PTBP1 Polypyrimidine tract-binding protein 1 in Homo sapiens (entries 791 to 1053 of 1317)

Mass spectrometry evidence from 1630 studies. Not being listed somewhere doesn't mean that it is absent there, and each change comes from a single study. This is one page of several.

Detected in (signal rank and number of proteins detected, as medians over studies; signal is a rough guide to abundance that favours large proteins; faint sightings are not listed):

lung microvascular endothelial cells	#930 of 4600 (1 study)
dermal interstitial fluid	#500 of 1300 (1 study)
epithelium overlying fibroblastic foci	#700 of 2500 (1 study)
HFFF-TERT fibroblasts (Homo sapiens with Human betaherpesvirus 5)	#1200 of 7000 (2 studies, 720 to 1600)
giant cell tumor of bone cells	#1200 of 7000 (1 study)
HFFF2 cells	#1200 of 6700 (1 study)
MKN45 cells	#710 of 2400 (1 study)
NCM460 cells	#530 of 1300 (1 study)
skin dermal-epidermal junction	#440 of 920 (1 study)
subcutaneous adipose tissue	#810 of 3100 (4 studies, 580 to 1400)
sural nerve	#440 of 920 (1 study)
arterial media	#380 of 670 (1 study)
cerebellar cortex	#420 of 790 (1 study)
mesangial cells	#1200 of 6800 (1 study)
mural thrombus	#620 of 1700 (1 study)
femoral artery	#910 of 3600 (1 study)
liver spheroids	#920 of 3700 (2 studies, 590 to 1200)
HaCaT cells (Homo sapiens with Human alphaherpesvirus 1)	#1200 of 5800 (1 study)
intestine	#760 of 2400 (2 studies, 480 to 1000)
sputum	#670 of 1800 (3 studies, 630 to 890)
gastric tumor stroma	#620 of 1500 (1 study)
nasal mucosa	#770 of 2400 (2 studies, 360 to 1200)
colon submucosa/wall	#870 of 3000 (1 study)
vertebral bone marrow	#450 of 760 (1 study)
anus	#830 of 2600 (1 study)
blood platelets	#830 of 2600 (4 studies, 580 to 1100)
adipocytes	#1000 of 3700 (2 studies, 270 to 1700)
dental pulp	#490 of 870 (1 study)
cardiac microtissue	#950 of 3300 (1 study)
NUGC-4 cells	#800 of 2300 (1 study)
uterine fluid	#820 of 2400 (1 study)
skull bone marrow	#1100 of 4300 (1 study)
coronary artery	#500 of 880 (1 study)
HFE145 cells	#820 of 2400 (1 study)
saliva	#490 of 860 (2 studies, 320 to 670)
cortical plate	#860 of 2600 (1 study)
seminal vesicle	#730 of 1800 (1 study)
thoracic aorta	#1400 of 6800 (1 study)
aortic valve	#1100 of 3800 (1 study)
striatum	#500 of 840 (1 study)
cartilage	#430 of 620 (1 study)
trigeminal ganglion	#830 of 2300 (1 study)
tear fluid	#960 of 3000 (5 studies, 880 to 2000)
thrombus	#840 of 2300 (1 study)
neural retina	#500 of 810 (1 study)
left atrium	#1300 of 5300 (1 study)
right atrium	#1300 of 5200 (2 studies, 1200 to 1400)
epidermis of skin equivalent	#1100 of 3700 (1 study)
ocular surface	#730 of 1600 (1 study)
tear fluid and conjunctival cells	#600 of 1100 (1 study)
appendix	#880 of 2000 (1 study)
retina	#1300 of 4100 (2 studies, 890 to 1700)
synovial membrane	#1700 of 7000 (1 study)
iPSC-derived dopaminergic neurons	#1900 of 8800 (1 study)
outer annulus fibrosus	#800 of 1500 (1 study)
red blood cells	#630 of 930 (1 study)
lens	#650 of 980 (1 study)
saliva (microbial community with Homo sapiens)	#690 of 1100 (1 study)
skull	#1300 of 4200 (2 studies, 1300 to 1400)
occipital artery	#1300 of 4200 (1 study)
fibroblasts (Homo sapiens with Murine respirovirus)	#1800 of 7300 (1 study)
left ventricle	#1500 of 5000 (5 studies, 780 to 2300)
reticulocytes	#720 of 1200 (1 study)
macrophages	#1300 of 3600 (2 studies, 470 to 2100)
nasal secretions	#800 of 1400 (1 study)
heart	#1400 of 4200 (3 studies, 1100 to 2000)
right ventricle myocardium	#1100 of 2600 (1 study)
2-cell embryo	#1700 of 6100 (1 study)
tubulointerstitium	#800 of 1300 (1 study)
bronchoalveolar lavage fluid	#1000 of 2000 (3 studies, 340 to 1200)
surgical drain fluid	#950 of 1700 (1 study)
lymph node perfusate	#890 of 1500 (1 study)
hippocampal graft (Homo sapiens with Mus musculus)	#2000 of 7600 (1 study)
olfactory mucosa	#1400 of 3300 (1 study)
epiretinal membrane	#800 of 1200 (1 study)
heart left ventricle	#1800 of 5500 (3 studies, 1500 to 1900)
left ventricle myocardium	#1300 of 2700 (1 study)
drain fluid	#980 of 1500 (1 study)
right atrial appendage	#1600 of 3900 (1 study)
alveoli	#970 of 1400 (1 study)
olfactory bulb	#1400 of 2700 (1 study)
meninges	#1400 of 2800 (2 studies, 1300 to 1600)
parietal cortex	#1700 of 3700 (1 study)
skeletal muscle	#1700 of 3700 (6 studies, 600 to 2700)
blood	#1400 of 2200 (2 studies, 580 to 2200)
interventricular septum	#2200 of 5400 (1 study)
white matter	#2200 of 5200 (2 studies, 2000 to 2400)
substantia nigra	#2300 of 5200 (1 study)
myocardium	#1700 of 2800 (1 study)
cerebral cortex	#2600 of 5500 (4 studies, 460 to 3300)
dentate gyrus	#2500 of 4900 (1 study)
K029A cells	#2900 of 6600 (1 study)
soleus muscle	#2200 of 3600 (1 study)
temporal lobe	#2300 of 3800 (1 study)
cerebellum	#2400 of 3900 (1 study)
prefrontal cortex	#3600 of 8500 (1 study)
germinal vesicle oocytes	#3100 of 6000 (1 study)
hippocampus	#2600 of 4200 (3 studies, 2200 to 3100)
temporal cortex	#3000 of 5300 (1 study)
frontal cortex	#2700 of 4100 (3 studies, 2300 to 2800)
perirhinal cortex	#3100 of 4900 (1 study)
sperm	#3200 of 5000 (3 studies, 3000 to 4400)
entorhinal cortex	#3200 of 4800 (1 study)
CA1 region of hippocampus	#3300 of 5300 (1 study)

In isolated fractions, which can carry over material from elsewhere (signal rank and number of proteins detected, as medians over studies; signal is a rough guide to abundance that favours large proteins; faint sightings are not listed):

Jurkat cells, nucleus	#10 of 1900 (1 study)
REH cells, nucleus	#10 of 1400 (1 study)
HEK293 cells, Sarkosyl-soluble fraction	#19 of 3300 (1 study)
HCT116 cells, nucleus	#30 of 3100 (4 studies, 16 to 77)
naive pluripotent stem cells, chromatin	#47 of 5600 (1 study)
KBM-7 cells, chromatin	#38 of 3200 (1 study)
kidney organoids, cellular fraction	#43 of 4100 (1 study)
HEK293F cells, nucleus	#49 of 5100 (1 study)
NGP cells, plasma membrane	#58 of 5500 (1 study)
SU-DHL-5 cells, chromatin	#56 of 3400 (1 study)
RPE1 cells, DNA-protein cross-links	#46 of 2200 (1 study)
MDA-MB-231 cells, nucleus	#69 of 4600 (1 study)
foreskin fibroblasts, nucleus	#68 of 4500 (1 study)
engineered vascular tissue, ECM-enriched extract (guanidine)	#91 of 7800 (1 study)
pancreatic cancer cell lines, nucleus	#55 of 2800 (1 study)
HEK293 cells, chromatin	#74 of 4500 (1 study)
glioblastoma cells, mitochondria-associated membranes	#100 of 7500 (1 study)
kidney organoids, extracellular matrix	#70 of 3500 (1 study)
KU812 cells, RNA-binding proteome	#45 of 1400 (1 study)
HAP1 cells, nucleus	#65 of 2400 (1 study)
rhabdomyosarcoma cells, membranes	#100 of 4500 (1 study)
aorta, heparin cation exchange peak	#67 of 1900 (1 study)
RPE1 cells, chromatin	#120 of 4600 (1 study)
HEK293T cells, FUS droplets	#85 of 2400 (1 study)
HEK293 cells, nucleoplasm	#110 of 3700 (2 studies, 26 to 190)
breast cancer bone metastatic cells, Dact1 condensates	#61 of 1100 (1 study)
HEK293 cells, nucleus	#67 of 1200 (1 study)
umbilical vein endothelial cells, mitochondria (Homo sapiens with Acinetobacter baumannii)	#100 of 2600 (1 study)
BEAS-2B cells, nucleus	#120 of 3600 (1 study)
activated naive B cells, nucleus	#19 of 86 (1 study)
pancreatic cancer stem cells, culture medium	#77 of 1400 (1 study)
HEK293F cells, sucrose cushion pellet	#93 of 2000 (1 study)
HD-MB03 cells, nucleus	#100 of 2200 (1 study)
BLaER1 cells, chromatin	#150 of 4800 (1 study)
PNT2 cells, membranes	#120 of 3000 (1 study)
PANC-1 cells, culture medium	#120 of 2800 (1 study)
U2OS cells, microtubule-enriched residue	#120 of 2800 (1 study)
HCT116 cells, membranes	#130 of 3100 (2 studies, 62 to 200)
fibroblasts, nucleus (Homo sapiens with Murine respirovirus)	#200 of 6600 (1 study)
HEK293 cells, polysome fractions 9-10	#130 of 2900 (1 study)
LS1034 cells, culture medium	#180 of 5700 (1 study)
HCT116 cells, culture medium	#120 of 2400 (2 studies, 90 to 150)
HEK293 cells, polysome fractions 11-20	#120 of 2300 (1 study)
KG-1a cells, SMA-resistant membranes	#130 of 2700 (1 study)
A549 cells, nucleus	#100 of 1500 (1 study)
fibroblasts, nucleus	#210 of 6600 (1 study)
MIA PaCa-2 cells, membranes	#130 of 2300 (1 study)
Caco-2 cells, culture medium	#120 of 2100 (2 studies, 120 to 130)
MDS-L cells, nucleus	#130 of 2400 (1 study)
U2OS cells, chromatin	#160 of 3600 (2 studies, 59 to 270)
pancreatic cancer cells, culture medium	#100 of 1300 (1 study)
NCI-H358 cells in decellularized lung scaffold, extracellular matrix extract (Homo sapiens with Rattus norvegicus)	#160 of 3000 (1 study)
HEK293F cells, cytoplasm	#230 of 5700 (1 study)
LN-18 cells, culture medium	#69 of 510 (1 study)
U2OS cells, nucleus	#150 of 2300 (2 studies, 86 to 220)
apoptotic bodies, extracellular vesicles	#160 of 2200 (1 study)
H522 cells, culture medium	#120 of 1300 (1 study)
brain microvascular endothelial cells, extracellular vesicles	#160 of 2200 (2 studies, 130 to 180)
MDA-MB-231 cells, sheddome supernatant	#150 of 2100 (1 study)
LoVo cells, culture medium	#160 of 2100 (1 study)
1411H cells, culture medium	#110 of 990 (1 study)
JEG-3 cells, extracellular vesicles (Homo sapiens with Zika virus)	#140 of 1600 (1 study)
trophectoderm stem cells, nanovesicles	#160 of 2100 (1 study)
umbilical vein endothelial cells, mitochondria	#190 of 2900 (1 study)
NCCIT cells, membranes	#210 of 3400 (1 study)
engineered vascular tissue, soluble extract	#320 of 8100 (1 study)
HepG2 cells, mitochondria	#150 of 1700 (1 study)
HT-29 cells, culture medium	#170 of 2200 (1 study)
THP-1 cells, culture medium	#170 of 2000 (1 study)
HEK293T cells, culture medium	#150 of 1600 (1 study)
fetal cortex cerebroids, soluble ECM fraction	#210 of 2800 (1 study)
coronary artery endothelial cells, nucleus	#140 of 1200 (1 study)
MIA PaCa-2 cells, culture medium	#200 of 2600 (2 studies, 170 to 240)
NCI-H2081 cells, culture medium	#160 of 1400 (1 study)
MEG-01 cells, secretome	#200 of 2300 (1 study)
induced pluripotent stem cells, culture medium	#160 of 1600 (1 study)
HL-60 cells, nucleus	#170 of 1600 (2 studies, 68 to 280)
HCT116 cells, mitochondria	#220 of 2700 (1 study)
glioblastoma cells, culture medium	#210 of 2300 (2 studies, 210 to 220)
tumoroids, culture medium	#120 of 760 (1 study)
lung cancer cell lines, culture medium	#290 of 4100 (1 study)
H2228 cells, culture medium	#170 of 1300 (1 study)
HCT116 cells, cytoplasm	#260 of 3000 (2 studies, 77 to 440)
HCT116 cells, nucleoli	#150 of 970 (1 study)
H3255 cells, culture medium	#140 of 840 (1 study)
HEK293 cells, soluble fraction	#310 of 4300 (1 study)
16HBE14o- cells, extracellular vesicles	#160 of 1200 (1 study)
HT-1197 cells, amyloid fraction	#180 of 1500 (1 study)
stomach, ultrafiltrate below 10 kDa	#200 of 1700 (1 study)
Jurkat cells, SMA-resistant membranes	#190 of 1500 (1 study)
NBL-S cells, plasma membrane	#350 of 4800 (1 study)
JEG-3 cells, extracellular vesicles	#200 of 1600 (1 study)
HCC4006 cells, culture medium	#150 of 850 (1 study)
HCC4011 cells, culture medium	#150 of 850 (1 study)
HEK293F cells, cytosol	#270 of 2900 (1 study)
HEK293 cells, cytosol	#240 of 2200 (2 studies, 27 to 450)
SH-SY5Y cells, plasma membrane	#350 of 4600 (1 study)
SK-N-BE(2)-C cells, plasma membrane	#360 of 4900 (1 study)
KE-37 cells, centrosomes	#280 of 3000 (1 study)
Kelly cells, culture medium	#140 of 690 (1 study)
keratinocytes, integrin adhesion complexes	#200 of 1500 (1 study)
foreskin fibroblasts, cytoplasm	#400 of 5900 (1 study)
HNSCC cell lines, culture medium	#280 of 3000 (1 study)
HEK293F cells, microsomes	#310 of 3500 (1 study)
COLO 205 cells, culture medium	#250 of 2200 (1 study)
IMR-90 cells, lysosomes	#190 of 1300 (1 study)
breast cancer cell lines, culture medium	#200 of 1500 (1 study)
NLF cells, plasma membrane	#350 of 4300 (1 study)
colorectal cancer cell lines, culture medium	#340 of 4100 (1 study)
LN-308 cells, culture medium	#180 of 1100 (1 study)
SK-N-AS cells, plasma membrane	#360 of 4400 (1 study)
pancreatic cancer cell lines, culture medium	#300 of 2900 (2 studies, 260 to 340)
MCF7 cells, extracellular vesicles	#290 of 2600 (1 study)
frontal cortex, sarkosyl-insoluble fraction	#260 of 2100 (1 study)
fibroblasts, mitochondria	#280 of 2300 (1 study)
LoVo cells, extracellular vesicles	#260 of 2000 (1 study)
HEK293 cells, culture medium	#290 of 2500 (1 study)
pancreatic cancer cell lines, cell surface	#360 of 3600 (1 study)
IMR-90 cells, soluble fraction	#500 of 7100 (1 study)
HL-60 cells, SMA-resistant membranes	#230 of 1400 (1 study)
PC-3 cells, extracellular vesicles	#370 of 3600 (1 study)
iPSC-derived cardiac fibroblast matrix, decellularized extracellular matrix	#480 of 5700 (1 study)
H1975 cells, culture medium	#190 of 920 (2 studies, 170 to 210)
SW480 cells, culture medium	#400 of 3700 (2 studies, 200 to 590)
cerebral cortex, microvessels	#510 of 6100 (1 study)
HCC4018 cells, culture medium	#250 of 1500 (1 study)
pancreatic ductal adenocarcinoma cells, secretome	#370 of 3100 (1 study)
3D bone model, culture medium	#320 of 2300 (1 study)
NCI-H358 tumoroids, extracellular matrix extract	#340 of 2500 (1 study)
SW480 cells, extracellular vesicles	#300 of 2000 (1 study)
U2OS cells, mitochondria	#310 of 2100 (1 study)
H1299 cells, nuclear inclusions	#390 of 3300 (1 study)
NB-19 cells, culture medium	#190 of 750 (1 study)
SK-BR-3 cells, membranes	#340 of 2500 (1 study)
HEK293 cells, exported nanoparticle-condensate complexes	#350 of 2500 (1 study)
KM12L4a cells, culture medium	#370 of 2700 (1 study)
skin, cellular extract	#270 of 1500 (1 study)
cerebral cortex, sarkosyl-insoluble fraction	#300 of 1800 (1 study)
HT-29 cells, extracellular vesicles	#350 of 2300 (1 study)
NB-EBC1 cells, plasma membrane	#510 of 5000 (1 study)
SH-SY5Y cells, cell surface	#360 of 2300 (1 study)
16HBE14o- cells, microvesicles	#460 of 3800 (1 study)
dental pulp stem cells, culture medium	#360 of 2300 (1 study)
aorta, whole extract	#340 of 2000 (1 study)
cancer-associated fibroblasts, culture medium	#490 of 4100 (1 study)
Ewing sarcoma xenograft tumors, plasma membrane (Homo sapiens with Mus musculus)	#330 of 1800 (1 study)
MM.1S cells, cell surface	#420 of 2900 (1 study)
Huh7 cells, nucleus	#520 of 4200 (1 study)
mammary epithelial cells, ribosomes	#240 of 880 (1 study)
HepG2 cells, culture medium	#270 of 1100 (1 study)
U937 cells, culture medium	#380 of 2100 (1 study)
fibroblasts, culture medium	#350 of 1700 (1 study)
THP-1 macrophages, culture medium	#280 of 1100 (2 studies, 220 to 340)
HUVEC, culture medium	#470 of 3100 (1 study)
iPSC-derived astrocytes, culture medium	#470 of 3100 (1 study)
Huh7 cells, culture medium	#320 of 1400 (1 study)
colorectal cancer organoids, culture medium	#520 of 3700 (1 study)
A549 cells, culture medium	#460 of 2900 (2 studies, 340 to 580)
circulating angiogenic cells, culture medium	#290 of 1100 (1 study)